Title: Proteome of the 1-week-old mouse liver [1-519 of 6759]

Livers were collected from PBS-perfused C57BL/6J pups of both sexes one week after birth and analysed by label-free data-independent acquisition mass spectrometry. Suckling pups live on fat-rich milk, so their livers rely heavily on fatty acid oxidation and ketone body production before weaning.

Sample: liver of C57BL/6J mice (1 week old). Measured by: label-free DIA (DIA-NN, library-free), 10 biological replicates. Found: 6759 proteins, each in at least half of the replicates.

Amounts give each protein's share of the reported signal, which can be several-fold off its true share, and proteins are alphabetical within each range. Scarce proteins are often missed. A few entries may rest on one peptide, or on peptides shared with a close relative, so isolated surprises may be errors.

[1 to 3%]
Eef1a1 Elongation factor 1-alpha 1
Fabp1 Fatty acid-binding protein, liver
Fabp5 Fatty acid-binding protein 5
Gapdh Glyceraldehyde-3-phosphate dehydrogenase
H4c1 Histone H4
Hbb-bs Beta-globin
Hmgcs2 Hydroxymethylglutaryl-CoA synthase, mitochondrial
Ldha L-lactate dehydrogenase A chain

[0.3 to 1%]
Acaa2 3-ketoacyl-CoA thiolase, mitochondrial
Acat1 Acetyl-CoA acetyltransferase, mitochondrial
Actb Actin, cytoplasmic 1
Aldh1l1 Cytosolic 10-formyltetrahydrofolate dehydrogenase
Aldob Fructose-bisphosphate aldolase B
Atp5f1a ATP synthase F(1) complex subunit alpha, mitochondrial
Atp5f1b ATP synthase F(1) complex catalytic subunit beta, mitochondrial
Bdh1 D-beta-hydroxybutyrate dehydrogenase, mitochondrial
Bhmt Betaine--homocysteine S-methyltransferase 1
Cps1 Carbamoyl-phosphate synthase [ammonia], mitochondrial
Fbp1 Fructose-1,6-bisphosphatase 1
Glud1 Glutamate dehydrogenase 1, mitochondrial
Got2 Aspartate aminotransferase, mitochondrial
H1-2 Histone H1.2
H2bc18 Histone H2B type 2-B
H3c1/H3c2 Histone H3.1
Hadh Hydroxyacyl-coenzyme A dehydrogenase, mitochondrial
Hba Hemoglobin subunit alpha
Hsp90b1 Endoplasmin
Hspa5 Endoplasmic reticulum chaperone BiP
Hspd1 60 kDa heat shock protein, mitochondrial
Mat1a S-adenosylmethionine synthase isoform type-1
Mif Macrophage migration inhibitory factor
P4hb Protein disulfide-isomerase
Pc Pyruvate carboxylase, mitochondrial
Ppia Peptidyl-prolyl cis-trans isomerase A
Prdx1 Peroxiredoxin-1
Rgn Regucalcin
Scp2 Sterol carrier protein 2
Slc25a5 ADP/ATP translocase 2
Ywhae 14-3-3 protein epsilon

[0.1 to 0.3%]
Acadl Long-chain specific acyl-CoA dehydrogenase, mitochondrial
Acadm Medium-chain specific acyl-CoA dehydrogenase, mitochondrial
Acsl1 Long-chain-fatty-acid--CoA ligase 1
Adh1 Alcohol dehydrogenase 1
Afp Alpha-fetoprotein
Agxt Alanine--glyoxylate aminotransferase
Ahcy Adenosylhomocysteinase
Akr1c6 Estradiol 17 beta-dehydrogenase 5
Alb Albumin
Aldh2 Aldehyde dehydrogenase, mitochondrial
Aldh4a1 Delta-1-pyrroline-5-carboxylate dehydrogenase, mitochondrial
Aldh6a1 Methylmalonate-semialdehyde/malonate-semialdehyde dehydrogenase [acylating], mitochondrial
Arg1 Arginase-1
Ass1 Argininosuccinate synthase
Atp5mf ATP synthase F(0) complex subunit f, mitochondrial
Atp5pd ATP synthase peripheral stalk subunit d, mitochondrial
Calr Calreticulin
Cat Catalase
Ces1d Carboxylesterase 1D
Cox4i1 Cytochrome c oxidase subunit 4 isoform 1, mitochondrial
Cox5a Cytochrome c oxidase subunit 5A, mitochondrial
Cox5b Cytochrome c oxidase subunit 5B, mitochondrial
Cox6b1 Cytochrome c oxidase subunit 6B1
Cox6c Cytochrome c oxidase subunit 6C
Cyb5a Cytochrome b5
Cycs Cytochrome c, somatic
Cyp2d26 Cytochrome P450 2D26
Cyp2e1 Cytochrome P450 2E1
Dbi Acyl-CoA-binding protein
Ddt D-dopachrome decarboxylase
Decr1 2,4-dienoyl-CoA reductase [(3E)-enoyl-CoA-producing], mitochondrial
Eef2 Elongation factor 2
Ehhadh Peroxisomal bifunctional enzyme
Eif5a Eukaryotic translation initiation factor 5A-1
Eno1 Alpha-enolase
Etfa Electron transfer flavoprotein subunit alpha, mitochondrial
Etfb Electron transfer flavoprotein subunit beta
Fah Fumarylacetoacetase
Gpd1 Glycerol-3-phosphate dehydrogenase [NAD(+)], cytoplasmic
Grhpr Glyoxylate reductase/hydroxypyruvate reductase
Gsta3 Glutathione S-transferase A3
Gstm1 Glutathione S-transferase Mu 1
Gstp1 Glutathione S-transferase P 1
H1-4 Histone H1.4
H1-5 Histone H1.5
H2ac4/H2ac6/H2ac7/… Histone H2A type 1-B
Hadha Trifunctional enzyme subunit alpha, mitochondrial
Hadhb Trifunctional enzyme subunit beta, mitochondrial
Hnrnpa2b1 Heterogeneous nuclear ribonucleoproteins A2/B1
Hpd 4-hydroxyphenylpyruvate dioxygenase
Hsd11b1 11-beta-hydroxysteroid dehydrogenase 1
Hsp90ab1 Heat shock protein HSP 90-beta
Hspa8 Heat shock cognate 71 kDa protein
Hspa9 Stress-70 protein, mitochondrial
Hspe1 10 kDa heat shock protein, mitochondrial
Idh1 Isocitrate dehydrogenase [NADP] cytoplasmic
Idh2 Isocitrate dehydrogenase [NADP], mitochondrial
Krt8 Keratin, type II cytoskeletal 8
Kyat3 Kynurenine--oxoglutarate transaminase 3
Lrtm2 Leucine-rich repeat and transmembrane domain-containing protein 2
Mdh1 Malate dehydrogenase, cytoplasmic
Mdh2 Malate dehydrogenase, mitochondrial
Mgst1 Microsomal glutathione S-transferase 1
Mme Neprilysin
Mtarc2 Mitochondrial amidoxime reducing component 2
Mtco2 Cytochrome c oxidase subunit 2
Nme1 Nucleoside diphosphate kinase A
Otc Ornithine transcarbamylase, mitochondrial
Pcbd1 Pterin-4-alpha-carbinolamine dehydratase
Pdia3 Protein disulfide-isomerase A3
Pfn1 Profilin-1
Pgk1 Phosphoglycerate kinase 1
Ppib Peptidyl-prolyl cis-trans isomerase B
Prdx4 Peroxiredoxin-4
Prdx5 Peroxiredoxin-5, mitochondrial
Prdx6 Peroxiredoxin-6
Psap Prosaposin
Rack1 Small ribosomal subunit protein RACK1
Rdh7 Retinol dehydrogenase 7
Rida 2-iminobutanoate/2-iminopropanoate deaminase
Rpl10 Large ribosomal subunit protein uL16
Rpl12 Large ribosomal subunit protein uL11
Rpl13 Large ribosomal subunit protein eL13
Rpl14 Large ribosomal subunit protein eL14
Rpl18 Large ribosomal subunit protein eL18
Rpl22 Large ribosomal subunit protein eL22
Rpl27 Large ribosomal subunit protein eL27
Rpl27a Large ribosomal subunit protein uL15
Rpl30 Large ribosomal subunit protein eL30
Rpl34 Large ribosomal subunit protein eL34
Rpl35 Large ribosomal subunit protein uL29
Rpl6 Large ribosomal subunit protein eL6
Rpl7a Large ribosomal subunit protein eL8
Rplp2 Large ribosomal subunit protein P2
Rps13 Small ribosomal subunit protein uS15
Rps15a Small ribosomal subunit protein uS8
Rps16 Small ribosomal subunit protein uS9
Rps18 Small ribosomal subunit protein uS13
Rps20 Small ribosomal subunit protein uS10
Rps21 Small ribosomal subunit protein eS21
Rps25 Small ribosomal subunit protein eS25
Rps26 Small ribosomal subunit protein eS26
Rps27a Ubiquitin-ribosomal protein eS31 fusion protein
Rps28 Small ribosomal subunit protein eS28
Rps3 Small ribosomal subunit protein uS3
Rps3a Small ribosomal subunit protein eS1
Rps4x Small ribosomal subunit protein eS4
Rps6 Small ribosomal subunit protein eS6
Rps7 Small ribosomal subunit protein eS7
Rps9 Small ribosomal subunit protein uS4
Rpsa Small ribosomal subunit protein uS2
Sardh Sarcosine dehydrogenase, mitochondrial
Selenbp1 Methanethiol oxidase
Slc25a13 Electrogenic aspartate/glutamate antiporter SLC25A13, mitochondrial
Slc25a3 Solute carrier family 25 member 3
Slc27a2 Long-chain fatty acid transport protein 2
Sod1 Superoxide dismutase [Cu-Zn]
Sord Sorbitol dehydrogenase
Tf Serotransferrin
Tkfc Triokinase/FMN cyclase
Tpi1 Triosephosphate isomerase
Tst Thiosulfate sulfurtransferase
Tuba1a Tubulin alpha-1A chain
Tuba4a Tubulin alpha-4A chain
Tubb4b Tubulin beta-4B chain
Txn Thioredoxin
Ugt1a1 UDP-glucuronosyltransferase 1A1
Ugt1a6 UDP-glucuronosyltransferase 1A6

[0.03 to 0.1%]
2210010C04Rik RIKEN cDNA 2210010C04 gene
Aadac Arylacetamide deacetylase
Abcd3 ATP-binding cassette sub-family D member 3
Abhd14b Putative protein-lysine deacylase ABHD14B
Acaa1a 3-ketoacyl-CoA thiolase A, peroxisomal
Acad11 Acyl-CoA dehydrogenase family member 11
Acads Short-chain specific acyl-CoA dehydrogenase, mitochondrial
Acadvl Very long-chain specific acyl-CoA dehydrogenase, mitochondrial
Acat2 Acetyl-CoA acetyltransferase, cytosolic
Aco2 Aconitate hydratase, mitochondrial
Acot2 Acyl-coenzyme A thioesterase 2, mitochondrial
Acox1 Peroxisomal acyl-coenzyme A oxidase 1
Acsl5 Long-chain-fatty-acid--CoA ligase 5
Acsm1 Acyl-coenzyme A synthetase ACSM1, mitochondrial
Actn4 Alpha-actinin-4
Adh5 Alcohol dehydrogenase class-3
Adk Adenosine kinase
Ahsg Alpha-2-HS-glycoprotein
Aifm1 Apoptosis-inducing factor 1, mitochondrial
Ak2 Adenylate kinase 2, mitochondrial
Akr1a1 Aldo-keto reductase family 1 member A1
Akr1b7 Aldo-keto reductase family 1 member B7
Akr1c14 3-alpha-hydroxysteroid dehydrogenase type 1
Akr1d1 Aldo-keto reductase family 1 member D1
Akr1e2 1,5-anhydro-D-fructose reductase
Aldh1b1 Aldehyde dehydrogenase X, mitochondrial
Aldh3a2 Aldehyde dehydrogenase family 3 member A2
Aldh7a1 Alpha-aminoadipic semialdehyde dehydrogenase
Aldh8a1 2-aminomuconic semialdehyde dehydrogenase
Aldh9a1 4-trimethylaminobutyraldehyde dehydrogenase
Amacr Alpha-methylacyl-CoA racemase
Anp32a Acidic leucine-rich nuclear phosphoprotein 32 family member A
Anxa2 Annexin A2
Anxa5 Annexin A5
Anxa6 Annexin A6
Apoa1 Apolipoprotein A-I
Apoe Apolipoprotein E
Arf2 ADP-ribosylation factor 2
Arf5 ADP-ribosylation factor 5
Arhgdia Rho GDP-dissociation inhibitor 1
Asl Argininosuccinate lyase
Atox1 Copper transport protein ATOX1
Atp1a1 Sodium/potassium-transporting ATPase subunit alpha-1
Atp2a2 Sarcoplasmic/endoplasmic reticulum calcium ATPase 2
Atp5f1c ATP synthase F(1) complex subunit gamma, mitochondrial
Atp5f1d ATP synthase F(1) complex subunit delta, mitochondrial
Atp5f1e ATP synthase F(1) complex subunit epsilon, mitochondrial
Atp5me ATP synthase F(0) complex subunit e, mitochondrial
Atp5mg ATP synthase F(0) complex subunit g, mitochondrial
Atp5mk ATP synthase F(0) complex subunit k, mitochondrial
Atp5pb ATP synthase peripheral stalk subunit b, mitochondrial
Atp5pf ATP synthase peripheral stalk subunit F6, mitochondrial
Atp5po ATP synthase peripheral stalk subunit OSCP, mitochondrial
B2m Beta-2-microglobulin
Blvrb Flavin reductase (NADPH)
Bphl Serine hydrolase BPHL
Bsg Basigin
C3 Complement C3
Ca2 Carbonic anhydrase 2
Ca3 Carbonic anhydrase 3
Calm1/Calm2/Calm3 Calmodulin-1
Calu Calumenin
Canx Calnexin
Capza2 F-actin-capping protein subunit alpha-2
Cbr1 Carbonyl reductase [NADPH] 1
Cbs Cystathionine beta-synthase
Cdc42 Cell division control protein 42 homolog
Cela3b Chymotrypsin-like elastase family member 3B
Ces2a Pyrethroid hydrolase Ces2a
Ces2e Pyrethroid hydrolase Ces2e
Cfl1 Cofilin-1
Chdh Choline dehydrogenase, mitochondrial
Clta Clathrin light chain A
Cltc Clathrin heavy chain 1
Cox7a2 Cytochrome c oxidase subunit 7A2, mitochondrial
Cox7c Cytochrome c oxidase subunit 7C, mitochondrial
Cpox Oxygen-dependent coproporphyrinogen-III oxidase, mitochondrial
Cpt1a Carnitine O-palmitoyltransferase 1, liver isoform
Cpt2 Carnitine O-palmitoyltransferase 2, mitochondrial
Crot Peroxisomal carnitine O-octanoyltransferase
Cs Citrate synthase, mitochondrial
Csad Cysteine sulfinic acid decarboxylase
Cth Cystathionine gamma-lyase
Ctsb Cathepsin B
Ctsd Cathepsin D
Ctsz Cathepsin Z
Cyb5r3 NADH-cytochrome b5 reductase 3
Cyc1 Cytochrome c1, heme protein, mitochondrial
Cyp2c68 Cytochrome P450, family 2, subfamily c, polypeptide 68
Cyp2d10 Cytochrome P450 2D10
Dbt Lipoamide acyltransferase component of branched-chain alpha-keto acid dehydrogenase complex, mitochondrial
Ddost Dolichyl-diphosphooligosaccharide--protein glycosyltransferase 48 kDa subunit
Ddx39b Spliceosome RNA helicase Ddx39b
Ddx3x ATP-dependent RNA helicase DDX3X
Decr2 Peroxisomal 2,4-dienoyl-CoA reductase [(3E)-enoyl-CoA-producing]
Dhrs1 Dehydrogenase/reductase SDR family member 1
Dhrs4 Dehydrogenase/reductase SDR family member 4
Dlat Dihydrolipoyllysine-residue acetyltransferase component of pyruvate dehydrogenase complex, mitochondrial
Dld Dihydrolipoyl dehydrogenase, mitochondrial
Dlst Dihydrolipoyllysine-residue succinyltransferase component of 2-oxoglutarate dehydrogenase complex, mitochondrial
Dmgdh Dimethylglycine dehydrogenase, mitochondrial
Dpys Dihydropyrimidinase
Ech1 Delta(3,5)-Delta(2,4)-dienoyl-CoA isomerase, mitochondrial
Echdc2 Enoyl-CoA hydratase domain-containing protein 2, mitochondrial
Echs1 Enoyl-CoA hydratase, mitochondrial
Eci1 Enoyl-CoA delta isomerase 1, mitochondrial
Eef1b Elongation factor 1-beta
Eef1d Elongation factor 1-delta
Eef1g Elongation factor 1-gamma
Eif4a1 Eukaryotic initiation factor 4A-I
Eno3 Beta-enolase
Ephx2 Bifunctional epoxide hydrolase 2
Esd S-formylglutathione hydrolase
Etfdh Electron transfer flavoprotein-ubiquinone oxidoreductase, mitochondrial
Fabp2 Fatty acid-binding protein, intestinal
Fabp4 Fatty acid-binding protein, adipocyte
Fh Fumarate hydratase, mitochondrial
Fkbp2 Peptidyl-prolyl cis-trans isomerase FKBP2
Fmo1 Flavin-containing monooxygenase 1
Fmo5 Flavin-containing monooxygenase 5
Ftcd Formimidoyltransferase-cyclodeaminase
Fth1 Ferritin heavy chain
Ftl1 Ferritin light chain 1
Galk1 Galactokinase
Gamt Guanidinoacetate N-methyltransferase
Ganab Neutral alpha-glucosidase AB
Gcdh Glutaryl-CoA dehydrogenase, mitochondrial
Gcsh Glycine cleavage system H protein, mitochondrial
Gdi2 Rab GDP dissociation inhibitor beta
Glo1 Lactoylglutathione lyase
Glul Glutamine synthetase
Glyctk Glycerate kinase
Gm4952 Glycine N-acyltransferase-like protein
Gnmt Glycine N-methyltransferase
Got1 Aspartate aminotransferase, cytoplasmic
Gpi Glucose-6-phosphate isomerase
Gpx1 Glutathione peroxidase 1
Gsta4 Glutathione S-transferase A4
Gstm2 Glutathione S-transferase Mu 2
Gsto1 Glutathione S-transferase omega-1
Gstt1 Glutathione S-transferase theta-1
Gstz1 Maleylacetoacetate isomerase
Gulo L-gulonolactone oxidase
H1-0 Histone H1.0
H2az1/H2az2 Histone H2A.Z
H6pd GDH/6PGL endoplasmic bifunctional protein
Haao 3-hydroxyanthranilate 3,4-dioxygenase
Hacl1 2-hydroxyacyl-CoA lyase 1
Hao1 2-Hydroxyacid oxidase 1
Hdlbp Vigilin
Hgd Homogentisate 1,2-dioxygenase
Hint1 Adenosine 5'-monophosphoramidase HINT1
Hmgb1 High mobility group protein B1
Hmgcl Hydroxymethylglutaryl-CoA lyase, mitochondrial
Hmgcs1 Hydroxymethylglutaryl-CoA synthase, cytoplasmic
Hnrnpa3 Heterogeneous nuclear ribonucleoprotein A3
Hnrnpab Heterogeneous nuclear ribonucleoprotein A/B
Hnrnpd Heterogeneous nuclear ribonucleoprotein D0
Hnrnpf Heterogeneous nuclear ribonucleoprotein F
Hnrnpk Heterogeneous nuclear ribonucleoprotein K
Hnrnpu Heterogeneous nuclear ribonucleoprotein U
Hoga1 4-hydroxy-2-oxoglutarate aldolase, mitochondrial
Hsd17b10 3-hydroxyacyl-CoA dehydrogenase type-2
Hsd17b13 17-beta-hydroxysteroid dehydrogenase 13
Hsd17b2 Estradiol 17-beta-dehydrogenase 2
Hsd17b4 Peroxisomal multifunctional enzyme type 2
Hsp90aa1 Heat shock protein HSP 90-alpha
Iigp1 Interferon-inducible GTPase 1
Isoc2a Isochorismatase domain-containing protein 2A
Ivd Isovaleryl-CoA dehydrogenase, mitochondrial
Krt1 Keratin, type II cytoskeletal 1
Krt10 Keratin, type I cytoskeletal 10
Lap3 Cytosol aminopeptidase
Lcp1 Plastin-2
Lman1 Protein ERGIC-53
Lrrc59 Leucine-rich repeat-containing protein 59
Magea6 MAGE family member A6
Maob Amine oxidase [flavin-containing] B
Mpc1 Mitochondrial pyruvate carrier 1
Mpc2 Mitochondrial pyruvate carrier 2
Msn Moesin
Mthfd1 C-1-tetrahydrofolate synthase, cytoplasmic
Mttp Microsomal triglyceride transfer protein large subunit
Muc2 Mucin-2
Myh7b Myosin-7B
Myh9 Myosin-9
Myl6 Myosin light polypeptide 6
Naxe NAD(P)H-hydrate epimerase
Ncl Nucleolin
Ndrg2 Protein NDRG2
Ndufa4 Cytochrome c oxidase subunit NDUFA4
Ndufs1 NADH-ubiquinone oxidoreductase 75 kDa subunit, mitochondrial
Nipsnap1 Protein NipSnap homolog 1
Nit2 Omega-amidase NIT2
Nlrp9a NACHT, LRR and PYD domains-containing protein 9A
Nme2 Nucleoside diphosphate kinase B
Nnt NAD(P) transhydrogenase, mitochondrial
Npm1 Nucleophosmin
Pa2g4 Proliferation-associated protein 2G4
Pabpc1 Polyadenylate-binding protein 1
Pah Phenylalanine-4-hydroxylase
Park7 Parkinson disease protein 7 homolog
Parp8 Protein mono-ADP-ribosyltransferase PARP8
Pcbp1 Poly(rC)-binding protein 1
Pcca Propionyl-CoA carboxylase alpha chain, mitochondrial
Pck1 Phosphoenolpyruvate carboxykinase, cytosolic [GTP]
Pdia4 Protein disulfide-isomerase A4
Pdia6 Protein disulfide-isomerase A6
Pecr Peroxisomal trans-2-enoyl-CoA reductase
Pgam1 Phosphoglycerate mutase 1
Pgm1 Phosphoglucomutase-1
Pgrmc1 Membrane-associated progesterone receptor component 1
Phb1 Prohibitin 1
Phb2 Prohibitin-2
Pipox Peroxisomal sarcosine oxidase
Pklr Pyruvate kinase PKLR
Pkm Pyruvate kinase PKM
Pnp Purine nucleoside phosphorylase
Pon1 Serum paraoxonase/arylesterase 1
Por NADPH--cytochrome P450 reductase
Ppa1 Inorganic pyrophosphatase
Prdx2 Peroxiredoxin-2
Prdx3 Thioredoxin-dependent peroxide reductase, mitochondrial
Prkcsh Glucosidase 2 subunit beta
Prodh2 Hydroxyproline dehydrogenase
Psma1 Proteasome subunit alpha type-1
Psme1 Proteasome activator complex subunit 1
Ptbp1 Polypyrimidine tract-binding protein 1
Ptges3 Prostaglandin E synthase 3
Ptma Prothymosin alpha
Ptms Parathymosin
Ptpro Receptor-type tyrosine-protein phosphatase O
Pygl Glycogen phosphorylase, liver form
Pygm Glycogen phosphorylase, muscle form
Q91V76 Ester hydrolase C11orf54 homolog
Qdpr Dihydropteridine reductase
Qprt Nicotinate-nucleotide pyrophosphorylase [carboxylating]
Rab14 Ras-related protein Rab-14
Rab1a Ras-related protein Rab-1A
Rac1 Ras-related C3 botulinum toxin substrate 1
Rai2 Retinoic acid-induced protein 2
Ran GTP-binding nuclear protein Ran
Rbp1 Retinol-binding protein 1
Rdh16 Retinol dehydrogenase 16
Reep6 Receptor expression-enhancing protein 6
Rhoa Transforming protein RhoA
Rpl10a Large ribosomal subunit protein uL1
Rpl11 Large ribosomal subunit protein uL5
Rpl13a Large ribosomal subunit protein uL13
Rpl15 Large ribosomal subunit protein eL15
Rpl17 Large ribosomal subunit protein uL22
Rpl18a Large ribosomal subunit protein eL20
Rpl19 Large ribosomal subunit protein eL19
Rpl21 Large ribosomal subunit protein eL21
Rpl23 Large ribosomal subunit protein uL14
Rpl23a Large ribosomal subunit protein uL23
Rpl24 Large ribosomal subunit protein eL24
Rpl26 Large ribosomal subunit protein uL24
Rpl28 Large ribosomal subunit protein eL28
Rpl29 Large ribosomal subunit protein eL29
Rpl3 Large ribosomal subunit protein uL3
Rpl31 Large ribosomal subunit protein eL31
Rpl32 Large ribosomal subunit protein eL32
Rpl35a Large ribosomal subunit protein eL33
Rpl36 Large ribosomal subunit protein eL36
Rpl36a Large ribosomal subunit protein eL42
Rpl38 Large ribosomal subunit protein eL38
Rpl4 Large ribosomal subunit protein uL4
Rpl5 Large ribosomal subunit protein uL18
Rpl7 Large ribosomal subunit protein uL30
Rpl8 Large ribosomal subunit protein uL2
Rpl9 Large ribosomal subunit protein uL6
Rplp0 Large ribosomal subunit protein uL10
Rpn1 Dolichyl-diphosphooligosaccharide--protein glycosyltransferase subunit 1
Rpn2 Dolichyl-diphosphooligosaccharide--protein glycosyltransferase subunit 2
Rps10 Small ribosomal subunit protein eS10
Rps11 Small ribosomal subunit protein uS17
Rps12 Small ribosomal subunit protein eS12
Rps14 Small ribosomal subunit protein uS11
Rps15 Small ribosomal subunit protein uS19
Rps17 Small ribosomal subunit protein eS17
Rps19 Small ribosomal subunit protein eS19
Rps2 Small ribosomal subunit protein uS5
Rps23 Small ribosomal subunit protein uS12
Rps27 Small ribosomal subunit protein eS27
Rps29 Small ribosomal subunit protein uS14
Rps5 Small ribosomal subunit protein uS7
Rps8 Small ribosomal subunit protein eS8
Rrbp1 Ribosome-binding protein 1
S100a9 Protein S100-A9
Sar1b Small COPII coat GTPase SAR1B
Sdha Succinate dehydrogenase [ubiquinone] flavoprotein subunit, mitochondrial
Sdhb Succinate dehydrogenase [ubiquinone] iron-sulfur subunit, mitochondrial
Sec14l2 SEC14-like protein 2
Sec61b Protein transport protein Sec61 subunit beta
Sepsecs O-phosphoseryl-tRNA(Sec) selenium transferase
Serpina1d Alpha-1-antitrypsin 1-4
Sfpq Splicing factor, proline- and glutamine-rich
Shmt1 Serine hydroxymethyltransferase, cytosolic
Shmt2 Serine hydroxymethyltransferase, mitochondrial
Slc25a4 ADP/ATP translocase 1
Snd1 Staphylococcal nuclease domain-containing protein 1
Spr Sepiapterin reductase
Srsf2 Serine/arginine-rich splicing factor 2
Srsf3 Serine/arginine-rich splicing factor 3
Srsf6 Serine/arginine-rich splicing factor 6
Ssr1 Translocon-associated protein subunit alpha
Ssr4 Translocon-associated protein subunit delta
Stard10 START domain-containing protein 10
Stt3a Dolichyl-diphosphooligosaccharide--protein glycosyltransferase subunit STT3A
Suclg1 Succinate--CoA ligase [ADP/GDP-forming] subunit alpha, mitochondrial
Suclg2 Succinate--CoA ligase [GDP-forming] subunit beta, mitochondrial
Sult1a1 Sulfotransferase 1A1
Surf4 Surfeit locus protein 4
Tagln2 Transgelin-2
Taldo1 Transaldolase
Tgm2 Protein-glutamine gamma-glutamyltransferase 2
Timm13 Mitochondrial import inner membrane translocase subunit Tim13
Timm8a1 Mitochondrial import inner membrane translocase subunit Tim8 A
Tkt Transketolase
Tmt1b Thiol S-methyltransferase TMT1B
Tpm3-rs7 Tropomyosin 3, related sequence 7
Tpt1 Translationally-controlled tumor protein
Try10 Trypsin 10
Ttr Transthyretin
Tubb5 Tubulin beta-5 chain
Tufm Elongation factor Tu, mitochondrial
Txndc5 Thioredoxin domain-containing protein 5
Ube2v2 Ubiquitin-conjugating enzyme E2 variant 2
Ugp2 UTP--glucose-1-phosphate uridylyltransferase
Ugt2b1 UDP-glucuronosyltransferase
Ugt2b17 UDP-glucuronosyltransferase 2B17
Ugt2b34 UDP-glucuronosyltransferase
Uox Uricase
Uqcr10 Cytochrome b-c1 complex subunit 9
Uqcrb Cytochrome b-c1 complex subunit 7
Uqcrc1 Cytochrome b-c1 complex subunit 1, mitochondrial
Uqcrc2 Cytochrome b-c1 complex subunit 2, mitochondrial
Uqcrfs1 Cytochrome b-c1 complex subunit Rieske, mitochondrial
Uqcrh Cytochrome b-c1 complex subunit 6, mitochondrial
Uqcrq Cytochrome b-c1 complex subunit 8
Urah 5-hydroxyisourate hydrolase
Uroc1 Urocanate hydratase
Vcp Transitional endoplasmic reticulum ATPase
Vdac1 Non-selective voltage-gated ion channel VDAC1
Vdac2 Non-selective voltage-gated ion channel VDAC2
Vim Vimentin
Vkorc1 Vitamin K epoxide reductase complex subunit 1
Ywhab 14-3-3 protein beta/alpha
Ywhag 14-3-3 protein gamma
Ywhah 14-3-3 protein eta
Ywhaz 14-3-3 protein zeta/delta

Mitochondrial HMG-CoA synthase (Hmgcs2), the key ketogenic enzyme, ranks near the top alongside D-beta-hydroxybutyrate dehydrogenase, acetyl-CoA acetyltransferase and several beta-oxidation enzymes, consistent with ketogenesis on a milk diet. Typical hepatocyte proteins are present, including liver fatty acid-binding protein, aldolase B, betaine-homocysteine methyltransferase, Mat1a and the urea cycle enzymes Cps1 and Ass1.